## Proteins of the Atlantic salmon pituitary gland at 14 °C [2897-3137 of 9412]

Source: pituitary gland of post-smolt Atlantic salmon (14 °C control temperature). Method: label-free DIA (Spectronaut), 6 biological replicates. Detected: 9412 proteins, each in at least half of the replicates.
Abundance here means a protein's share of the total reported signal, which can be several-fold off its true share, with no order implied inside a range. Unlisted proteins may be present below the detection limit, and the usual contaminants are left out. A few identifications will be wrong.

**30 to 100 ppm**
gene_name,protein
acadvl,"Very long-chain specific acyl-CoA dehydrogenase, mitochondrial isoform X1"
acyp1,Acylphosphatase
clptm1,Cleft lip and palate transmembrane protein 1
CWC15,CWC15 homolog
eif6,Eukaryotic translation initiation factor 6
GNAI3,Guanine nucleotide-binding protein G(K) subunit alpha
LOC100380674,Echinoderm microtubule-associated protein-like 2 isoform X1
LOC100380867,Eukaryotic translation initiation factor 4B isoform X1
LOC106560900,Beta-2-syntrophin-like
LOC106563475,EH domain-containing protein 1-like
LOC106563584,Ribosomal protein S6 kinase
LOC106566125,Cytochrome c oxidase subunit NDUFA4-like
LOC106567637,Hypoxia up-regulated protein 1-like isoform X1
LOC106568864,Eukaryotic translation initiation factor 4 gamma 1-like isoform X1
LOC106569219,Contactin-associated protein-like 2 isoform X1
LOC106569365,Complement C3-like isoform X1
LOC106569653,Receptor-type tyrosine-protein phosphatase F-like
LOC106570016,Microtubule-actin cross-linking factor 1-like isoform X1
LOC106573141,Eukaryotic translation initiation factor 4 gamma 2-like
LOC106573702,Cadherin-13-like isoform X1
LOC106575157,Protein TANC1-like isoform X1
LOC106577644,Mitochondrial fission 1 protein
LOC106578374,TRAF2 and NCK-interacting protein kinase-like isoform X1
LOC106580258,DENN domain-containing protein 4B-like isoform X1
LOC106580290,Neurofilament heavy polypeptide-like isoform X1
LOC106580344,U4/U6.U5 tri-snRNP-associated protein 2-like
LOC106582115,Nectin-4-like
LOC106583712,Collagen alpha-1(II) chain isoform X1
LOC106585399,Lipocalin-like
LOC106586313,UBX domain-containing protein 4-like isoform X1
LOC106586760,Lysosome-associated membrane glycoprotein 1-like
LOC106587417,protein kinase C
LOC106587739,Liprin-alpha-1-like isoform X2
LOC106588876,Transmembrane channel-like protein
LOC106590025,Integrin beta
LOC106590179,Protein scribble homolog isoform X1
LOC106591555,Exportin-1-like
LOC106592294,TRPM8 channel-associated factor homolog
LOC106593805,Pre-mRNA 3'-end-processing factor FIP1-like
LOC106596415,TRPM8 channel-associated factor homolog
LOC106599269,tRNA selenocysteine-associated protein 1
LOC106601193,UV excision repair protein RAD23
LOC106601605,RNA helicase
LOC106603082,Spermine synthase-like
LOC106603090,Radial spoke head protein 6 homolog A-like
LOC106604358,MORC family CW-type zinc finger protein 3-like isoform X1
LOC106605108,Nuclear inhibitor of protein phosphatase 1-like
LOC106605394,Guanine nucleotide-binding protein-like 1
LOC106606839,cAMP-dependent protein kinase
LOC106606880,TBC1 domain family member 17-like
LOC106607096,WW domain-binding protein 11-like
LOC106607815,Probable N-acetyltransferase CML1 isoform X1
LOC106608589,Reticulon
LOC106609054,Phosphatidylinositol-binding clathrin assembly protein-like isoform X1
LOC106609735,Membrane-associated progesterone receptor component 1-like
LOC106611228,Sorting nexin
LOC106611309,ribose-5-phosphate isomerase
LOC106612325,DNA helicase
LOC106612648,ARF GTPase-activating protein GIT1-like isoform X1
LOC106613338,Serine/threonine-protein phosphatase
nubp2,Cytosolic Fe-S cluster assembly factor nubp2
pmvk,Phosphomevalonate kinase
prkar1a,cAMP-dependent protein kinase type I-alpha regulatory subunit
PUR1,Amidophosphoribosyltransferase
QCR6,"Cytochrome b-c1 complex subunit 6, mitochondrial"
rpa2,Replication protein A 32 kDa subunit
RPAC1,DNA-directed RNA polymerases I and III subunit RPAC1
SC61A,Transport protein Sec61 subunit alpha
sfpq,"Splicing factor, proline- and glutamine-rich isoform X1"
stx16,Syntaxin-16 isoform X1
trappc2l,Trafficking protein particle complex subunit 2-like protein
txndc9,ATP binding protein associated with cell differentiation
wipi1,WD repeat domain phosphoinositide-interacting protein 1 isoform X1
ZN706,Zinc finger protein 706

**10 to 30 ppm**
symbol,name
acsl1,Long-chain-fatty-acid--CoA ligase
apoa1bp,NAD(P)H-hydrate epimerase
ARHL2,ADP-ribose glycohydrolase ARH3
ARL8B,ADP-ribosylation factor-like protein 8B
atp5s,"ATP synthase subunit s, mitochondrial isoform X2"
bbs7,Bardet-Biedl syndrome 7 protein homolog
brp44,Mitochondrial pyruvate carrier
CD68,Macrosialin
cnot2,CCR4-NOT transcription complex subunit 2 isoform X1
coq5,"2-methoxy-6-polyprenyl-1,4-benzoquinol methylase, mitochondrial"
cox4i1,Cytochrome c oxidase subunit 4
crabp2,Cellular retinoic acid-binding protein 2
CRP,Pentraxin family member
CSK22,Casein kinase II subunit alpha
dach2,Dachshund homolog 2 isoform X1
DKC1,Dyskerin
ELOB,Transcription elongation factor B polypeptide 2
eml4,Echinoderm microtubule-associated protein-like 4 isoform X1
ETFD,Electron transfer flavoprotein-ubiquinone oxidoreductase
FAHD1,Fumarylacetoacetate hydrolase domain-containing protein 1
foxred1,FAD-dependent oxidoreductase domain-containing protein 1 isoform X1
hapln1,Hyaluronan and proteoglycan link protein 1
HCE1,Metalloendopeptidase
HEXA,Beta-hexosaminidase
hmg20a,High mobility group protein 20A isoform X1
KCC1A,Calcium/calmodulin-dependent protein kinase type 1
KCRU,creatine kinase
kif1bp,KIF-binding protein
klhl29,Kelch-like protein 29 isoform X1
LOC100195223,RNA 3'-terminal-phosphate cyclase (ATP)
LOC100380669,Myosin-9 isoform X1
LOC100380699,Pre-mRNA-processing-splicing factor 8
LOC100380865,Lysine--tRNA ligase
LOC106560502,Torsin-1A-interacting protein 2-like
LOC106560671,Lissencephaly-1 homolog
LOC106561021,Dihydrolipoyl dehydrogenase
LOC106561425,Early endosome antigen 1-like isoform X1
LOC106562223,small monomeric GTPase
LOC106562676,Phosphatidylinositol transfer protein beta isoform-like isoform X2
LOC106563226,Bromodomain-containing protein 3-like isoform X1
LOC106563294,ADP-ribosylation factor-like protein 3 isoform X1
LOC106564271,Histone-arginine methyltransferase CARM1
LOC106565276,Alpha-1-syntrophin-like isoform X1
LOC106565409,Diacylglycerol kinase
LOC106566276,pre-mRNA-splicing factor ISY1 homolog
LOC106566283,Cellular nucleic acid-binding protein-like
LOC106566713,Glycerol-3-phosphate dehydrogenase
LOC106567941,Uncharacterized protein isoform X1
LOC106568237,AP2-associated protein kinase 1-like isoform X1
LOC106568375,G protein-coupled receptor kinase
LOC106568749,F-box-like/WD repeat-containing protein TBL1XR1
LOC106569287,NudC domain-containing protein 3-like
LOC106569503,Anion exchange protein
LOC106571457,CD2-associated protein-like isoform X1
LOC106572041,"Nudix hydrolase 20, chloroplastic-like"
LOC106572255,propionate--CoA ligase
LOC106572338,small monomeric GTPase
LOC106572986,Secretagogin
LOC106573007,"3-beta-hydroxysteroid-Delta(8), Delta(7)-isomerase-like"
LOC106574295,Basic leucine zipper and W2 domain-containing protein 1-A-like
LOC106574695,Serine/threonine-protein kinase 11-interacting protein
LOC106575301,Sodium channel protein
LOC106575549,Uncharacterized protein LOC106575549 isoform X1
LOC106576424,Myotrophin
LOC106576674,Neuronal cell adhesion molecule-like
LOC106577401,"Transcription factor A, mitochondrial-like"
LOC106578367,"Hydroxymethylglutaryl-CoA lyase, mitochondrial"
LOC106578447,NADH dehydrogenase [ubiquinone] 1 beta subcomplex subunit 4
LOC106579022,RNA-binding protein with serine-rich domain 1-like
LOC106579321,Unconventional myosin-Id-like
LOC106579867,Beta-centractin-like
LOC106580016,Probable assembly chaperone of rpl4 isoform X1
LOC106580095,Nucleoside diphosphate-linked moiety X motif 17
LOC106580353,MOB kinase activator 1A
LOC106581042,Vacuolar protein sorting-associated protein 53 homolog
LOC106581325,Heterogeneous nuclear ribonucleoprotein R-like isoform X1
LOC106581557,Fibronectin type-III domain-containing protein 3A-like
LOC106582013,SPRY domain-containing protein 7
LOC106582140,Septin
LOC106582262,Nck-associated protein 1-like isoform X1
LOC106582829,Parathymosin-like
LOC106582878,Host cell factor 1-like isoform X1
LOC106583638,10-formyltetrahydrofolate dehydrogenase
LOC106583688,Vesicle-associated membrane protein-associated protein B-like
LOC106584040,Tetratricopeptide repeat protein 4-like
LOC106584314,Acyl-CoA-binding domain-containing protein 6
LOC106584329,FAS-associated factor 1-like isoform X1
LOC106585016,Leucyl-cystinyl aminopeptidase-like
LOC106585293,Vacuolar protein sorting-associated protein 33A-like
LOC106586230,Neurabin-1-like isoform X1
LOC106586310,Rab3 GTPase-activating protein catalytic subunit
LOC106587244,Tight junction protein ZO-1-like isoform X1
LOC106587472,Nuclear pore complex protein Nup133-like
LOC106588091,THO complex subunit 4-like
LOC106588754,Cartilage-associated protein-like
LOC106589429,calcium/calmodulin-dependent protein kinase
LOC106589688,Adenylosuccinate synthetase
LOC106590251,protein disulfide-isomerase
LOC106592873,RNA-binding protein 12B-like
LOC106593274,Dynamin-2-like
LOC106593800,Serum deprivation-response protein-like
LOC106594225,RNA polymerase-associated protein LEO1
LOC106594566,Nucleoporin SEH1 isoform X1
LOC106599369,Target of EGR1 protein 1-like
LOC106601025,Signal transducer and activator of transcription
LOC106601783,Gephyrin-like
LOC106602365,Lipopolysaccharide-responsive and beige-like anchor protein
LOC106602516,Ubiquitin-like modifier-activating enzyme 6
LOC106603454,Cell surface glycoprotein MUC18-like isoform X1
LOC106604042,Superoxide dismutase
LOC106604381,Neutral alpha-glucosidase AB-like isoform X1
LOC106604696,Saxitoxin and tetrodotoxin-binding protein 2-like
LOC106604729,Disks large homolog 3-like isoform X1
LOC106604959,Fragile X mental retardation protein 1 homolog B-like isoform X1
LOC106605032,Malic enzyme
LOC106605423,NAC-alpha domain-containing protein 1-like
LOC106605617,Amyloid-like protein 1 isoform X1
LOC106606057,Anoctamin
LOC106607160,"Aconitate hydratase, mitochondrial"
LOC106607442,Adenylosuccinate lyase
LOC106607566,Pumilio homolog 2-like isoform X1
LOC106608975,"NACHT, LRR and PYD domains-containing protein 1-like isoform X1"
LOC106609499,Eukaryotic peptide chain release factor GTP-binding subunit ERF3A-like
LOC106609785,Nuclear-interacting partner of ALK-like
LOC106609848,Cullin-associated NEDD8-dissociated protein 1-like
LOC106611399,Dynactin subunit 1-like
LOC106612087,UBX domain-containing protein 1-like
LOC106612102,Cathepsin F-like isoform X1
LOC106613070,Heat shock 70 kDa protein 13
LOC106613116,Cell division cycle and apoptosis regulator protein 1-like isoform X1
LOC106613668,BOS complex subunit NCLN
LOC106613681,Calcium homeostasis endoplasmic reticulum protein-like isoform X1
lum,Lumican isoform X1
man2c1,alpha-mannosidase
map2k1ip1,Mitogen-activated protein kinase kinase 1 interacting protein
MEP50,Methylosome protein 50
mettl3,N6-adenosine-methyltransferase 70 kDa subunit
mkk6c,MAPK kinase 6c
mtor,Serine/threonine-protein kinase TOR
nid2,Nidogen-2 isoform X1
odr4,Protein odr-4 homolog
paca,Glucagon family neuropeptides isoform X1
pdcl,Phosducin-like protein isoform X1
pmpcb,Mitochondrial-processing peptidase subunit beta
PNBA,Carboxylic ester hydrolase
postn,periostin
ppm1f,Protein phosphatase 1F
rab3c,Ras-related protein Rab-3C isoform X1
RFC2,Replication factor C subunit 2
RFC4,Replication factor C subunit 4
RO32,Heterogeneous nuclear ribonucleoprotein A3 homolog 2
rrp12,RRP12-like protein isoform X1
rwdd4,RWD domain-containing protein 4 isoform X1
scarb2,Lysosome membrane protein 2
snx4,Sorting nexin-4 isoform X1
SRP19,Signal recognition particle 19 kDa protein
THYN1,Thymocyte nuclear protein 1
tor2a,Torsin
trappc1,Trafficking protein particle complex subunit
trmt5,tRNA (guanine(37)-N1)-methyltransferase
tsg101,Tumor susceptibility gene 101 protein
TTC15,Tetratricopeptide repeat protein 15
uap1l1,UDP-N-acetylhexosamine pyrophosphorylase-like protein 1 isoform X1
UB2V2,Ubiquitin-conjugating enzyme E2 variant 2
uba3,NEDD8-activating enzyme E1 catalytic subunit
wdr4,tRNA (guanine-N(7)-)-methyltransferase non-catalytic subunit WDR4
xylb,Xylulose kinase